## mRpL50, Large ribosomal subunit protein mL50 in Drosophila melanogaster [Q9V3E3]

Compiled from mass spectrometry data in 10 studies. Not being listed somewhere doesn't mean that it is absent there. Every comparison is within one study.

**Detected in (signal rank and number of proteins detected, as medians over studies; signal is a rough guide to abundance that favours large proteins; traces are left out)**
- flight muscle  #610 of 2200 (1 study)
- prepupa  #3100 of 6900 (1 study)
- testis  #2800 of 5700 (1 study)
- head  #3300 of 5800 (2 studies)

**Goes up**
- dissected guts of adult male Drosophila melanogaster; P. entomophila infection (6 h) vs uninfected: 2.5x (n=5)
- dissected guts of adult male Drosophila melanogaster; P. entomophila infection (16 h) vs uninfected: 2.7x (n=5)
- dissected guts of adult female Drosophila melanogaster; P. entomophila infection (16 h) vs uninfected: 4.4x (n=5)
- whole third instar Drosophila melanogaster larvae; heterozygous atg2 mutation vs mtDNA mutator alone: 1.8x (n=4)
- whole third instar Drosophila melanogaster larvae; heterozygous dilp1 mutation vs mtDNA mutator alone: 1.7x (n=4)

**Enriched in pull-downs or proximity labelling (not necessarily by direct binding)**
- anti-GFP pull-downs from ovaries of transgenic Drosophila melanogaster flies; Hrp48-GFP pull-down vs GFP alone: quantified only in Hrp48 (n=3)
- anti-GFP pull-downs from ovaries of transgenic Drosophila melanogaster flies; Vasa-GFP pull-down vs GFP alone: quantified only in Vasa (n=3)
- oligo-dT polyA+ RNA pull-downs from Drosophila S2 cells; formaldehyde crosslinked vs non-crosslinked: 5.7x (n=3)

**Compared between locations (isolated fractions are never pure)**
- Drosophila melanogaster; jump muscle vs flight muscle: 2.7x lower (n=2)